== Staphylococcus aureus SAUSA300_1301 (Uncharacterized protein) ==

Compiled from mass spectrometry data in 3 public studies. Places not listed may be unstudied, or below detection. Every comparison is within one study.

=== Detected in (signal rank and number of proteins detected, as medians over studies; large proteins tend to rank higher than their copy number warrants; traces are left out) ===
* cultured cells  rank 950 of 1600 (2 studies, 860 to 1000)

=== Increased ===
* cefazolin (16 µg/mL) vs untreated [Staphylococcus aureus USA300 JE2 cultures in BHI broth]: 1.8x (n=3)
* growth in milk vs growth on bovine serum [Staphylococcus aureus JE2 (MRSA) cultures grown on agar]: 1.8x (n=5)

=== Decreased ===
* 16 h vs 3 h of growth [cells of Staphylococcus aureus USA300 LAC grown in TSB]: 2.1x (n=4)